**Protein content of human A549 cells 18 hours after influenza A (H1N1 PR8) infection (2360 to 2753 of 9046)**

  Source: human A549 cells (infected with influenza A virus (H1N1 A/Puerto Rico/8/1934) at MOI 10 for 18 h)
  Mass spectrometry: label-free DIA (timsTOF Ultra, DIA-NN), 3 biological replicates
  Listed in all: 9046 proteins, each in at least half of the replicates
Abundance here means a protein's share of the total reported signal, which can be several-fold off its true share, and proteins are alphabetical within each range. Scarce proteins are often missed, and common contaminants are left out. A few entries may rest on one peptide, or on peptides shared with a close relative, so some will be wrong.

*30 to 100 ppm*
AATF (Protein AATF) [Q9NY61]; ABCC3 (ATP-binding cassette sub-family C member 3) [O15438]; ACSM4 (Acyl-coenzyme A synthetase ACSM4, mitochondrial) [P0C7M7]; ACYP1 (Acylphosphatase-1) [P07311]; ADH6 (Alcohol dehydrogenase 6) [P28332]; ADI1 (Acireductone dioxygenase) [Q9BV57]; ADO (2-aminoethanethiol dioxygenase) [Q96SZ5]; AFG2A (ATPase family gene 2 protein homolog A) [Q8NB90]; AGPAT2 (1-acyl-sn-glycerol-3-phosphate acyltransferase beta) [O15120]; AKAP13 (A-kinase anchor protein 13) [Q12802]; AKAP8L (A-kinase anchor protein 8-like) [Q9ULX6]; ALDOC (Fructose-bisphosphate aldolase C) [P09972]; APPL2 (DCC-interacting protein 13-beta) [Q8NEU8].
ARHGAP18 (Rho GTPase-activating protein 18) [Q8N392]; ARID1A (AT-rich interactive domain-containing protein 1A) [O14497]; ARIH1 (E3 ubiquitin-protein ligase ARIH1) [Q9Y4X5]; ARMT1 (Damage-control phosphatase ARMT1) [Q9H993]; ARPC1A (Actin-related protein 2/3 complex subunit 1A) [Q92747]; ASCC3 (Activating signal cointegrator 1 complex subunit 3) [Q8N3C0]; ASMTL (Probable bifunctional dTTP/UTP pyrophosphatase/methyltransferase protein) [O95671]; ATAD3A (ATPase family AAA domain-containing protein 3A) [Q9NVI7]; ATE1 (Arginyl-tRNA--protein transferase 1) [O95260]; ATG3 (Ubiquitin-like-conjugating enzyme ATG3) [Q9NT62]; ATL2 (Atlastin-2) [Q8NHH9]; ATOX1 (Copper transport protein ATOX1) [O00244]; ATP13A1 (Endoplasmic reticulum transmembrane helix translocase) [Q9HD20].
ATP5F1E/ATP5F1EP2 (ATP synthase F(1) complex subunit epsilon, mitochondrial) [P56381]; ATP7A (Copper-transporting ATPase 1) [Q04656]; ATRIP (ATR-interacting protein) [Q8WXE1]; ATRX (Transcriptional regulator ATRX) [P46100]; ATXN2 (Ataxin-2) [Q99700]; AVL9 (Late secretory pathway protein AVL9 homolog) [Q8NBF6]; BAZ1B (Tyrosine-protein kinase BAZ1B) [Q9UIG0]; BCAT2 (Branched-chain-amino-acid aminotransferase, mitochondrial) [O15382]; BCKDHA (2-oxoisovalerate dehydrogenase subunit alpha, mitochondrial) [P12694]; BCL10 (B-cell lymphoma/leukemia 10) [O95999]; BDH2 (Dehydrogenase/reductase SDR family member 6) [Q9BUT1]; BICC1 (Protein bicaudal C homolog 1) [Q9H694]; BID (BH3-interacting domain death agonist) [P55957].
BIN3 (Bridging integrator 3) [Q9NQY0]; BPHL (Serine hydrolase BPHL) [Q86WA6]; BPTF (Nucleosome-remodeling factor subunit BPTF) [Q12830]; CASK (Peripheral plasma membrane protein CASK) [O14936]; CASP3 (Caspase-3) [P42574]; CCDC127 (Coiled-coil domain-containing protein 127) [Q96BQ5]; CD2BP2 (CD2 antigen cytoplasmic tail-binding protein 2) [O95400]; CD38 (ADP-ribosyl cyclase/cyclic ADP-ribose hydrolase 1) [P28907]; CD55 (Complement decay-accelerating factor) [P08174]; CD58 (Lymphocyte function-associated antigen 3) [P19256]; CDC16 (Cell division cycle protein 16 homolog) [Q13042]; CDC73 (Parafibromin) [Q6P1J9]; CDK11B (Cyclin-dependent kinase 11B) [P21127].
CDK5 (Cyclin-dependent kinase 5) [Q00535]; CEBPB (CCAAT/enhancer-binding protein beta) [P17676]; CEBPZ (CCAAT/enhancer-binding protein zeta) [Q03701]; CELF1 (CUGBP Elav-like family member 1) [Q92879]; CERT1 (Ceramide transfer protein) [Q9Y5P4]; CHAMP1 (Chromosome alignment-maintaining phosphoprotein 1) [Q96JM3]; CHMP4A (Charged multivesicular body protein 4a) [Q9BY43]; CHTOP (Chromatin target of PRMT1 protein) [Q9Y3Y2]; CLP1 (Polyribonucleotide 5'-hydroxyl-kinase Clp1) [Q92989]; CLPB (Mitochondrial disaggregase) [Q9H078]; CNPY3 (Protein canopy homolog 3) [Q9BT09]; CNTN1 (Contactin-1) [Q12860]; COA7 (Cytochrome c oxidase assembly factor 7) [Q96BR5].
COMMD4 (COMM domain-containing protein 4) [Q9H0A8]; COPS7A (COP9 signalosome complex subunit 7a) [Q9UBW8]; COQ8B (Atypical kinase COQ8B, mitochondrial) [Q96D53]; COX20 (Cytochrome c oxidase assembly protein COX20, mitochondrial) [Q5RI15]; CPSF1 (Cleavage and polyadenylation specificity factor subunit 1) [Q10570]; CPSF6 (Cleavage and polyadenylation specificity factor subunit 6) [Q16630]; CPT2 (Carnitine O-palmitoyltransferase 2, mitochondrial) [P23786]; CRYL1 (Lambda-crystallin homolog) [Q9Y2S2]; CTSZ (Cathepsin Z) [Q9UBR2]; CUL2 (Cullin-2) [Q13617]; CUL4A (Cullin-4A) [Q13619]; CWC15 (Spliceosome-associated protein CWC15 homolog) [Q9P013]; CWF19L1 (CWF19-like protein 1) [Q69YN2].
CYB5R1 (NADH-cytochrome b5 reductase 1) [Q9UHQ9]; CYBC1 (Cytochrome b-245 chaperone 1) [Q9BQA9]; CYP24A1 (1,25-dihydroxyvitamin D(3) 24-hydroxylase, mitochondrial) [Q07973]; CYP2S1 (Cytochrome P450 2S1) [Q96SQ9]; CYP51A1 (Lanosterol 14-alpha demethylase) [Q16850]; DAPK1 (Death-associated protein kinase 1) [P53355]; DAZAP1 (DAZ-associated protein 1) [Q96EP5]; DBN1 (Drebrin) [Q16643]; DCTN3 (Dynactin subunit 3) [O75935]; DCUN1D1 (DCN1-like protein 1) [Q96GG9]; DDAH1 (N(G),N(G)-dimethylarginine dimethylaminohydrolase 1) [O94760]; DDX27 (Probable ATP-dependent RNA helicase DDX27) [Q96GQ7]; DDX41 (Probable ATP-dependent RNA helicase DDX41) [Q9UJV9].
DDX54 (ATP-dependent RNA helicase DDX54) [Q8TDD1]; DECR2 (Peroxisomal 2,4-dienoyl-CoA reductase [(3E)-enoyl-CoA-producing]) [Q9NUI1]; DERL2 (Derlin-2) [Q9GZP9]; DHRS4 (Dehydrogenase/reductase SDR family member 4) [Q9BTZ2]; DHRSX (Polyprenol dehydrogenase) [Q8N5I4]; DIP2B (Disco-interacting protein 2 homolog B) [Q9P265]; DNAAF5 (Dynein axonemal assembly factor 5) [Q86Y56]; DNAJB4 (DnaJ homolog subfamily B member 4) [Q9UDY4]; DNAJC13 (DnaJ homolog subfamily C member 13) [O75165]; DNPEP (Aspartyl aminopeptidase) [Q9ULA0]; DOCK5 (Dedicator of cytokinesis protein 5) [Q9H7D0]; DOCK9 (Dedicator of cytokinesis protein 9) [Q9BZ29]; DPP7 (Dipeptidyl peptidase 2) [Q9UHL4].
DPYSL5 (Dihydropyrimidinase-related protein 5) [Q9BPU6]; DTWD2 (tRNA-uridine aminocarboxypropyltransferase 2) [Q8NBA8]; DTX3L (E3 ubiquitin-protein ligase DTX3L) [Q8TDB6]; DUSP12 (Dual specificity protein phosphatase 12) [Q9UNI6]; EIF2B5 (Translation initiation factor eIF2B subunit epsilon) [Q13144]; EIF4A2 (Eukaryotic initiation factor 4A-II) [Q14240]; ELMO2 (Engulfment and cell motility protein 2) [Q96JJ3]; ELP1 (Elongator complex protein 1) [O95163]; EMC7 (Endoplasmic reticulum membrane protein complex subunit 7) [Q9NPA0]; EMC8 (ER membrane protein complex subunit 8) [O43402]; EMG1 (Ribosomal RNA small subunit methyltransferase NEP1) [Q92979]; EML2 (Echinoderm microtubule-associated protein-like 2) [O95834]; ENAH (Protein enabled homolog) [Q8N8S7].
ERAP1 (Endoplasmic reticulum aminopeptidase 1) [Q9NZ08]; ESYT2 (Extended synaptotagmin-2) [A0FGR8]; EXOC4 (Exocyst complex component 4) [Q96A65]; EXOSC2 (Exosome complex component RRP4) [Q13868]; EXOSC7 (Exosome complex component RRP42) [Q15024]; EXOSC8 (Exosome complex component RRP43) [Q96B26]; EXOSC9 (Exosome complex component RRP45) [Q06265]; FDFT1 (Squalene synthase) [P37268]; FDX1 (Adrenodoxin, mitochondrial) [P10109]; FHOD1 (FH1/FH2 domain-containing protein 1) [Q9Y613]; FKBP11 (Peptidyl-prolyl cis-trans isomerase FKBP11) [Q9NYL4]; FLYWCH2 (FLYWCH family member 2) [Q96CP2]; FNDC3A (Fibronectin type-III domain-containing protein 3A) [Q9Y2H6].
GADD45GIP1 (Large ribosomal subunit protein mL64) [Q8TAE8]; GAK (Cyclin-G-associated kinase) [O14976]; GALE (UDP-glucose 4-epimerase) [Q14376]; GALK2 (N-acetylgalactosamine kinase) [Q01415]; GALNS (N-acetylgalactosamine-6-sulfatase) [P34059]; GAMT (Guanidinoacetate N-methyltransferase) [Q14353]; GET4 (Golgi to ER traffic protein 4 homolog) [Q7L5D6]; GIGYF1 (GRB10-interacting GYF protein 1) [O75420]; GLG1 (Golgi apparatus protein 1) [Q92896]; GLYR1 (Cytokine-like nuclear factor N-PAC) [Q49A26]; GM2A (Ganglioside GM2 activator) [P17900]; GNA11 (Guanine nucleotide-binding protein subunit alpha-11) [P29992]; GORASP1 (Golgi reassembly-stacking protein 1) [Q9BQQ3].
GPD1L (Glycerol-3-phosphate dehydrogenase 1-like protein) [Q8N335]; GPRC5A (Retinoic acid-induced protein 3) [Q8NFJ5]; GPRC5C (G-protein coupled receptor family C group 5 member C) [Q9NQ84]; GSTZ1 (Maleylacetoacetate isomerase) [O43708]; GTF2E1 (General transcription factor IIE subunit 1) [P29083]; GTF3C4 (General transcription factor 3C polypeptide 4) [Q9UKN8]; HBS1L (HBS1-like protein) [Q9Y450]; HEATR1 (HEAT repeat-containing protein 1) [Q9H583]; HEATR3 (HEAT repeat-containing protein 3) [Q7Z4Q2]; HECTD1 (E3 ubiquitin-protein ligase HECTD1) [Q9ULT8]; HMGN4 (High mobility group nucleosome-binding domain-containing protein 4) [O00479]; HSDL1 (Inactive hydroxysteroid dehydrogenase-like protein 1) [Q3SXM5]; HTT (Huntingtin) [P42858].
ICAM1 (Intercellular adhesion molecule 1) [P05362]; IFIT5 (Interferon-induced protein with tetratricopeptide repeats 5) [Q13325]; IMP4 (U3 small nucleolar ribonucleoprotein protein IMP4) [Q96G21]; IMPA2 (Inositol monophosphatase 2) [O14732]; INA (Alpha-internexin) [Q16352]; IQCB1 (IQ calmodulin-binding motif-containing protein 1) [Q15051]; IRGQ (Immunity-related GTPase family Q protein) [Q8WZA9]; ISCU (Iron-sulfur cluster assembly enzyme ISCU) [Q9H1K1]; ISOC1 (Isochorismatase domain-containing protein 1) [Q96CN7]; ITGA5 (Integrin alpha-5) [P08648]; IWS1 (Protein IWS1 homolog) [Q96ST2]; JAGN1 (Protein jagunal homolog 1) [Q8N5M9]; KDELR2 (ER lumen protein-retaining receptor 2) [P33947].
KIF13B (Kinesin-like protein KIF13B) [Q9NQT8]; KIFBP (KIF-binding protein) [Q96EK5]; KLC2 (Kinesin light chain 2) [Q9H0B6]; KPNA6 (Importin subunit alpha-7) [O60684]; LAMTOR2 (Ragulator complex protein LAMTOR2) [Q9Y2Q5]; LAS1L (Ribosomal biogenesis protein LAS1L) [Q9Y4W2]; LIN7C (Protein lin-7 homolog C) [Q9NUP9]; LMO7 (LIM domain only protein 7) [Q8WWI1]; LNPEP (Leucyl-cystinyl aminopeptidase) [Q9UIQ6]; LSM8 (U6 snRNA-associated Sm-like protein LSm8) [O95777]; LSS (Lanosterol synthase) [P48449]; LYAR (Cell growth-regulating nucleolar protein) [Q9NX58]; LYPLAL1 (Lysophospholipase-like protein 1) [Q5VWZ2].
LZIC (Protein LZIC) [Q8WZA0]; MAN2C1 (Alpha-mannosidase 2C1) [Q9NTJ4]; MAP2K3 (Dual specificity mitogen-activated protein kinase kinase 3) [P46734]; MAP3K4 (Mitogen-activated protein kinase kinase kinase 4) [Q9Y6R4]; MAP4K5 (Mitogen-activated protein kinase kinase kinase kinase 5) [Q9Y4K4]; MAPK3 (Mitogen-activated protein kinase 3) [P27361]; MAPRE2 (Microtubule-associated protein RP/EB family member 2) [Q15555]; MARCKSL1 (MARCKS-related protein) [P49006]; MCCC1 (Methylcrotonoyl-CoA carboxylase subunit alpha, mitochondrial) [Q96RQ3]; ME3 (NADP-dependent malic enzyme, mitochondrial) [Q16798]; MEAK7 (MTOR-associated protein MEAK7) [Q6P9B6]; MIA2 (Melanoma inhibitory activity protein 2) [Q96PC5]; MICAL2 ([F-actin]-monooxygenase MICAL2) [O94851].
MICOS13 (MICOS complex subunit MIC13) [Q5XKP0]; MMUT (Methylmalonyl-CoA mutase, mitochondrial) [P22033]; MOSPD2 (Motile sperm domain-containing protein 2) [Q8NHP6]; MPHOSPH10 (U3 small nucleolar ribonucleoprotein protein MPP10) [O00566]; MPRIP (Myosin phosphatase Rho-interacting protein) [Q6WCQ1]; MRI1 (Methylthioribose-1-phosphate isomerase) [Q9BV20]; MRM3 (rRNA methyltransferase 3, mitochondrial) [Q9HC36]; MRPL11 (Large ribosomal subunit protein uL11m) [Q9Y3B7]; MRPL13 (Large ribosomal subunit protein uL13m) [Q9BYD1]; MRPL16 (Large ribosomal subunit protein uL16m) [Q9NX20]; MRPL35 (Large ribosomal subunit protein bL35m) [Q9NZE8]; MRPL4 (Large ribosomal subunit protein uL4m) [Q9BYD3]; MRPL48 (Large ribosomal subunit protein mL48) [Q96GC5].
MRPL50 (Large ribosomal subunit protein mL50) [Q8N5N7]; MRPL54 (Large ribosomal subunit protein mL54) [Q6P161]; MRPL9 (Large ribosomal subunit protein bL9m) [Q9BYD2]; MRPS18A (Large ribosomal subunit protein mL66) [Q9NVS2]; MRPS27 (Small ribosomal subunit protein mS27) [Q92552]; MRPS30 (Large ribosomal subunit protein mL65) [Q9NP92]; MRPS5 (Small ribosomal subunit protein uS5m) [P82675]; MRRF (Ribosome-recycling factor, mitochondrial) [Q96E11]; MTHFD2 (Bifunctional methylenetetrahydrofolate dehydrogenase/cyclohydrolase, mitochondrial) [P13995]; MTOR (Serine/threonine-protein kinase mTOR) [P42345]; MYCBP (c-Myc-binding protein) [Q99417]; NAA35 (N-alpha-acetyltransferase 35, NatC auxiliary subunit) [Q5VZE5]; NACC1 (Nucleus accumbens-associated protein 1) [Q96RE7].
NBN (Nibrin) [O60934]; NCBP3 (Nuclear cap-binding protein subunit 3) [Q53F19]; NCLN (BOS complex subunit NCLN) [Q969V3]; NDUFA11 (NADH dehydrogenase [ubiquinone] 1 alpha subcomplex subunit 11) [Q86Y39]; NDUFA3 (NADH dehydrogenase [ubiquinone] 1 alpha subcomplex subunit 3) [O95167]; NDUFAF7 (Protein arginine methyltransferase NDUFAF7, mitochondrial) [Q7L592]; NDUFB6 (NADH dehydrogenase [ubiquinone] 1 beta subcomplex subunit 6) [O95139]; NDUFS4 (NADH dehydrogenase [ubiquinone] iron-sulfur protein 4, mitochondrial) [O43181]; NEDD8 (Ubiquitin-like protein NEDD8) [Q15843]; NEK9 (Serine/threonine-protein kinase Nek9) [Q8TD19]; NEMF (Ribosome quality control complex subunit NEMF) [O60524]; NFKB2 (Nuclear factor NF-kappa-B p100 subunit) [Q00653]; NFU1 (NFU1 iron-sulfur cluster scaffold homolog, mitochondrial) [Q9UMS0].
NLRC5 (Protein NLRC5) [Q86WI3]; NMD3 (60S ribosomal export protein NMD3) [Q96D46]; NME4 (Nucleoside diphosphate kinase, mitochondrial) [O00746]; NOP53 (Ribosome biogenesis protein NOP53) [Q9NZM5]; NPC1 (NPC intracellular cholesterol transporter 1) [O15118]; NPEPL1 (Probable aminopeptidase NPEPL1) [Q8NDH3]; NRDC (Nardilysin) [O43847]; NT5DC3 (5'-nucleotidase domain-containing protein 3) [Q86UY8]; NTMT1 (N-terminal Xaa-Pro-Lys N-methyltransferase 1) [Q9BV86]; NUDT19 (Acyl-coenzyme A diphosphatase NUDT19) [A8MXV4]; NUP107 (Nuclear pore complex protein Nup107) [P57740]; NUP54 (Nucleoporin p54) [Q7Z3B4]; OCIAD2 (OCIA domain-containing protein 2) [Q56VL3].
OPA1 (Dynamin-like GTPase OPA1, mitochondrial) [O60313]; OPA3 (Optic atrophy 3 protein) [Q9H6K4]; OPTN (Optineurin) [Q96CV9]; PACS1 (Phosphofurin acidic cluster sorting protein 1) [Q6VY07]; PAFAH1B3 (Platelet-activating factor acetylhydrolase IB subunit alpha1) [Q15102]; PAG1 (Phosphoprotein associated with glycosphingolipid-enriched microdomains 1) [Q9NWQ8]; PALLD (Palladin) [Q8WX93]; PARP14 (Protein mono-ADP-ribosyltransferase PARP14) [Q460N5]; PARVA (Alpha-parvin) [Q9NVD7]; PAWR (PRKC apoptosis WT1 regulator protein) [Q96IZ0]; PBK (Lymphokine-activated killer T-cell-originated protein kinase) [Q96KB5]; PCF11 (Pre-mRNA cleavage complex 2 protein Pcf11) [O94913]; PCID2 (PCI domain-containing protein 2) [Q5JVF3].
PCK2 (Phosphoenolpyruvate carboxykinase [GTP], mitochondrial) [Q16822]; PCTP (Phosphatidylcholine transfer protein) [Q9UKL6]; PDE12 (2',5'-phosphodiesterase 12) [Q6L8Q7]; PEA15 (Astrocytic phosphoprotein PEA-15) [Q15121]; PEX19 (Peroxisomal biogenesis factor 19) [P40855]; PIGU (GPI-anchor transamidase component PIGU) [Q9H490]; PIH1D1 (PIH1 domain-containing protein 1) [Q9NWS0]; PLOD1 (Procollagen-lysine,2-oxoglutarate 5-dioxygenase 1) [Q02809]; PMVK (Phosphomevalonate kinase) [Q15126]; PNPLA6 (Patatin-like phospholipase domain-containing protein 6) [Q8IY17]; POLD3 (DNA polymerase delta subunit 3) [Q15054]; POLR2B (DNA-directed RNA polymerase II subunit RPB2) [P30876]; POLR2C (DNA-directed RNA polymerase II subunit RPB3) [P19387].
POLR3C (DNA-directed RNA polymerase III subunit RPC3) [Q9BUI4]; POP1 (Ribonucleases P/MRP protein subunit POP1) [Q99575]; PPAN (Suppressor of SWI4 1 homolog) [Q9NQ55]; PPP6R3 (Serine/threonine-protein phosphatase 6 regulatory subunit 3) [Q5H9R7]; PREB (Guanine nucleotide-exchange factor SEC12) [Q9HCU5]; PRKCI (Protein kinase C iota type) [P41743]; PRMT3 (Protein arginine N-methyltransferase 3) [O60678]; PRPF38A (Pre-mRNA-splicing factor 38A) [Q8NAV1]; PRPF4 (U4/U6 small nuclear ribonucleoprotein Prp4) [O43172]; PRPS2 (Ribose-phosphate pyrophosphokinase 2) [P11908]; PSME3IP1 (PSME3-interacting protein) [Q9GZU8]; PSPH (Phosphoserine phosphatase) [P78330]; PTER (N-acetyltaurine hydrolase) [Q96BW5].
PTGS2 (Prostaglandin G/H synthase 2) [P35354]; PTPN6 (Tyrosine-protein phosphatase non-receptor type 6) [P29350]; PUM1 (Pumilio homolog 1) [Q14671]; PURA (Transcriptional activator protein Pur-alpha) [Q00577]; PUS7 (Pseudouridylate synthase 7 homolog) [Q96PZ0]; PWP1 (Periodic tryptophan protein 1 homolog) [Q13610]; PWP2 (Periodic tryptophan protein 2 homolog) [Q15269]; PYM1 (Partner of Y14 and mago) [Q9BRP8]; QTRT2 (Queuine tRNA-ribosyltransferase accessory subunit 2) [Q9H974]; RAB8A (Ras-related protein Rab-8A) [P61006]; RAB9A (Ras-related protein Rab-9A) [P51151]; RAD21 (Double-strand-break repair protein rad21 homolog) [O60216]; RAE1 (mRNA export factor RAE1) [P78406].
RAMAC (RNA guanine-N7 methyltransferase activating subunit) [Q9BTL3]; RBM10 (RNA-binding protein 10) [P98175]; RBM26 (RNA-binding protein 26) [Q5T8P6]; RDH14 (Retinol dehydrogenase 14) [Q9HBH5]; RER1 (Protein RER1) [O15258]; RFC4 (Replication factor C subunit 4) [P35249]; RGS10 (Regulator of G-protein signaling 10) [O43665]; RNF114 (E3 ubiquitin-protein ligase RNF114) [Q9Y508]; RPE (Ribulose-phosphate 3-epimerase) [Q96AT9]; RPL7L1 (Ribosomal protein uL30-like) [Q6DKI1]; RPRD2 (Regulation of nuclear pre-mRNA domain-containing protein 2) [Q5VT52]; RRP15 (RRP15-like protein) [Q9Y3B9]; RTKN (Rhotekin) [Q9BST9].
S100A3 (Protein S100-A3) [P33764]; SCAF11 (Protein SCAF11) [Q99590]; SCCPDH (Saccharopine dehydrogenase-like oxidoreductase) [Q8NBX0]; SCRIB (Protein scribble homolog) [Q14160]; SDE2 (Splicing regulator SDE2) [Q6IQ49]; SETX (Probable helicase senataxin) [Q7Z333]; SF3A2 (Splicing factor 3A subunit 2) [Q15428]; SH3BGRL3 (SH3 domain-binding glutamic acid-rich-like protein 3) [Q9H299]; SH3GLB1 (Endophilin-B1) [Q9Y371]; SHC1 (SHC-transforming protein 1) [P29353]; SHFL (Shiftless antiviral inhibitor of ribosomal frameshifting protein) [Q9NUL5]; SLC27A4 (Long-chain fatty acid transport protein 4) [Q6P1M0]; SLC35A2 (UDP-galactose translocator) [P78381].
SLMAP (Sarcolemmal membrane-associated protein) [Q14BN4]; SLX4 (Structure-specific endonuclease subunit SLX4) [Q8IY92]; SMARCA2 (SWI/SNF-related matrix-associated actin-dependent regulator of chromatin subfamily A member 2) [P51531]; SMARCB1 (SWI/SNF-related matrix-associated actin-dependent regulator of chromatin subfamily B member 1) [Q12824]; SNAP29 (Synaptosomal-associated protein 29) [O95721]; SNF8 (Vacuolar-sorting protein SNF8) [Q96H20]; SORBS3 (Vinexin) [O60504]; SPP1 (Osteopontin) [P10451]; SPTBN2 (Spectrin beta chain, non-erythrocytic 2) [O15020]; SPTLC2 (Serine palmitoyltransferase 2) [O15270]; SRPK1 (SRSF protein kinase 1) [Q96SB4]; SRPRA (Signal recognition particle receptor subunit alpha) [P08240]; SSH3 (Protein phosphatase Slingshot homolog 3) [Q8TE77].
STAM (Signal transducing adapter molecule 1) [Q92783]; STK3 (Serine/threonine-protein kinase 3) [Q13188]; STRN3 (Striatin-3) [Q13033]; STUB1 (E3 ubiquitin-protein ligase CHIP) [Q9UNE7]; STX5 (Syntaxin-5) [Q13190]; SYMPK (Symplekin) [Q92797]; TAOK3 (Serine/threonine-protein kinase TAO3) [Q9H2K8]; TBC1D5 (TBC1 domain family member 5) [Q92609]; TBL1XR1 (F-box-like/WD repeat-containing protein TBL1XR1) [Q9BZK7]; TBL3 (Transducin beta-like protein 3) [Q12788]; TDRD7 (Tudor domain-containing protein 7) [Q8NHU6]; THG1L (Probable tRNA(His) guanylyltransferase) [Q9NWX6]; THOC5 (THO complex subunit 5) [Q13769].
THYN1 (Thymocyte nuclear protein 1) [Q9P016]; TIMM8A (Mitochondrial import inner membrane translocase subunit Tim8 A) [O60220]; TLE1 (Transducin-like enhancer protein 1) [Q04724]; TM9SF1 (Transmembrane 9 superfamily member 1) [O15321]; TM9SF2 (Transmembrane 9 superfamily member 2) [Q99805]; TMED3 (Transmembrane emp24 domain-containing protein 3) [Q9Y3Q3]; TMEM160 (Transmembrane protein 160) [Q9NX00]; TMEM214 (Transmembrane protein 214) [Q6NUQ4]; TMEM70 (Transmembrane protein 70, mitochondrial) [Q9BUB7]; TMT1B (Thiol S-methyltransferase TMT1B) [Q6UX53]; TNFAIP3 (Tumor necrosis factor alpha-induced protein 3) [P21580]; TNFRSF1A (Tumor necrosis factor receptor superfamily member 1A) [P19438]; TOM1L2 (TOM1-like protein 2) [Q6ZVM7].
TOMM20 (Mitochondrial import receptor subunit TOM20 homolog) [Q15388]; TOR1A (Torsin-1A) [O14656]; TPPP3 (Tubulin polymerization-promoting protein family member 3) [Q9BW30]; TRIM5 (Tripartite motif-containing protein 5) [Q9C035]; TXNL4A (Thioredoxin-like protein 4A) [P83876]; UBL5 (Ubiquitin-like protein 5) [Q9BZL1]; UGT1A7 (UDP-glucuronosyltransferase 1A7) [Q9HAW7]; URI1 (Unconventional prefoldin RPB5 interactor 1) [O94763]; USP15 (Ubiquitin carboxyl-terminal hydrolase 15) [Q9Y4E8]; USP24 (Ubiquitin carboxyl-terminal hydrolase 24) [Q9UPU5]; UTP14A (U3 small nucleolar RNA-associated protein 14 homolog A) [Q9BVJ6]; UTP20 (Small subunit processome component 20 homolog) [O75691]; UTP6 (U3 small nucleolar RNA-associated protein 6 homolog) [Q9NYH9].
VAV2 (Guanine nucleotide exchange factor VAV2) [P52735]; VPS25 (Vacuolar protein-sorting-associated protein 25) [Q9BRG1]; VPS72 (Vacuolar protein sorting-associated protein 72 homolog) [Q15906]; WASH3P/WASH2P (Putative WAS protein family homolog 3) [C4AMC7]; WASHC4 (WASH complex subunit 4) [Q2M389]; WASHC5 (WASH complex subunit 5) [Q12768]; WASL (Actin nucleation-promoting factor WASL) [O00401]; WDR3 (WD repeat-containing protein 3) [Q9UNX4]; WDR5 (WD repeat-containing protein 5) [P61964]; WNK1 (Serine/threonine-protein kinase WNK1) [Q9H4A3]; XRCC1 (DNA repair protein XRCC1) [P18887]; YIPF3 (Protein YIPF3) [Q9GZM5]; YIPF4 (Protein YIPF4) [Q9BSR8].
YTHDF1 (YTH domain-containing family protein 1) [Q9BYJ9]; ZBTB8OS (Protein archease) [Q8IWT0]; ZMIZ1 (Zinc finger MIZ domain-containing protein 1) [Q9ULJ6]; ZNFX1 (NFX1-type zinc finger-containing protein 1) [Q9P2E3].